# LOC100519082 (Interferon-induced transmembrane protein 1), Sus scrofa

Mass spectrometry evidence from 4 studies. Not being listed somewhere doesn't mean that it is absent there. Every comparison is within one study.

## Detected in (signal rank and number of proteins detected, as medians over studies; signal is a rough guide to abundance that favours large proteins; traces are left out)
* sperm; no. 180 of 1800 (1 study)
* kidney; no. 1600 of 3300 (1 study)
* lung lower lobe; no. 2000 of 3200 (1 study)
* anterior pituitary cells; no. 3200 of 6400 (1 study)